At1g60640 (Stress response protein), Arabidopsis thaliana

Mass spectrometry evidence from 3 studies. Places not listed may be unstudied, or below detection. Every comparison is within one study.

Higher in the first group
ciaf1-1 mutant vs wild type Col-0 — leaves of mature rosette of Arabidopsis thaliana — 1.4× (n=2)

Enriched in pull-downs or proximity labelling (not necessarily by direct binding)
SPL-GFP anti-GFP pull-down vs input — anti-GFP pull-downs from nuclear extracts of induced inflorescences of Arabidopsis thaliana pSPL:SPL-GFP pAP1:AP1-GR ap1 cal plants at 9 days after induction vs nuclear extracts of induced inflorescences of Arabidopsis thaliana pSPL:SPL-GFP pAP1:AP1-GR ap1 cal plants at 9 days after induction — 10× (n=4)
histone H2B-TurboID pull-down vs nuclear TurboID-YFP control — biotin-labelled streptavidin pull-downs from transgenic Arabidopsis thaliana seedlings expressing nuclear TurboID-YFP — 2.5× (n=3)